== Bacillus subtilis rsbW – Serine-protein kinase RsbW ==

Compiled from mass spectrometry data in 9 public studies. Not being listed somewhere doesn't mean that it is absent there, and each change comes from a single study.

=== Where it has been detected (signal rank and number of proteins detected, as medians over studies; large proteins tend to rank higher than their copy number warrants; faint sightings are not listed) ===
- pellicle biofilm [no. 340 of 2500 (1 study)]
- cultured cells [no. 400 of 1700 (6 studies, 280 to 610)]
- spores [no. 1200 of 1800 (1 study)]

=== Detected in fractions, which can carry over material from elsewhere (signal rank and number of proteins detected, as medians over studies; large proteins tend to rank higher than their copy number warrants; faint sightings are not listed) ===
- cultured cells, soluble fraction [no. 260 of 1700 (1 study)]
- cultured cells, cytosol [no. 240 of 1100 (1 study)]

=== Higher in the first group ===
- Bacillus subtilis strain 168 (KM0) cells grown in mineral salt medium | 75 g/L surfactin (10 min) vs untreated | 1.6x (n=3)
- Bacillus subtilis PY79 wild-type cells | 3% ethanol (60 min) vs untreated | 2.8x (n=3)
- Bacillus subtilis PY79 cells with stop codons in rsbRA and rsbS and deletion of other stressosome components | 3% ethanol (60 min) vs untreated, in rsbRA/rsbS stop-codon strain | 7.3x (n=3)
- Bacillus subtilis cultures grown in LB medium at 37 °C | 15 min at 54 °C vs before heat shock, wild type | 2.6x (n=3)
- Bacillus subtilis cultures grown in LB medium at 37 °C | 30 min at 54 °C vs before heat shock, wild type | 2.4x (n=3)
- Bacillus subtilis cultures grown in LB medium at 37 °C | 15 min at 54 °C vs before heat shock, ymcA deletion | 4.2x (n=3)
- Bacillus subtilis cultures grown in LB medium at 37 °C | 30 min at 54 °C vs before heat shock, ymcA deletion | 4.7x (n=3)
- Bacillus subtilis cultures grown in LB medium at 37 °C | 60 min at 54 °C vs before heat shock, ymcA deletion | 5.1x (n=3)
- Bacillus subtilis 168 cells grown in LB | transition phase vs late exponential phase, wild type | 1.5x (n=4)
- Bacillus subtilis 168 cells grown in LB | transition phase vs late exponential phase, (p)ppGpp0 mutant | 2.3x (n=4)
- Bacillus subtilis 168 cells grown in LB | transition phase vs late exponential phase, (p)ppGpp0 ymcA double mutant | 4.3x (n=4)
- Bacillus subtilis 168 cells grown in LB | ymcA deletion vs wild type, late exponential phase | 1.8x (n=4)

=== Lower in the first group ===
- Bacillus subtilis PY79 cells with clean deletion of rsbRA-rsbS and all other stressosome components vs Bacillus subtilis PY79 wild-type cells | stressosome component deletion vs wild type, untreated | 1.6x (n=3)
- pellicle biofilm of Bacillus subtilis NCIB 3610 | 20 h vs 8 h of biofilm growth | 2.6x (n=3)
- pellicle biofilm of Bacillus subtilis NCIB 3610 | 32 h vs 8 h of biofilm growth | 2.4x (n=3)